# Enterolactone sulfate

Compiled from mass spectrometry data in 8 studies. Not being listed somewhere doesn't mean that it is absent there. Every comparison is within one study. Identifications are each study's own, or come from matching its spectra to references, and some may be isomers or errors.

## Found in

- blood serum (Homo sapiens) — 2 studies
- urine (Homo sapiens) — 2 studies
- cecal contents (Mus musculus) — 2 studies
- blood serum (Mus musculus) — 1 study
- colon mucosa (Mus musculus) — 1 study
- proximal small intestine contents (Mus musculus) — 1 study
- mid small intestine contents (Mus musculus) — 1 study
- distal small intestine contents (Mus musculus) — 1 study
- colon contents (Mus musculus) — 1 study
- right ventricle (Rattus norvegicus) — 1 study
- blood plasma (Rattus norvegicus) — 1 study

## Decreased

- luminal contents of the distal small intestine of C57BL/6 mice; amoxicillin vs vehicle: 12x (n=6)
- luminal contents of the proximal small intestine of C57BL/6 mice; amoxicillin vs vehicle: 6.4x (n=6)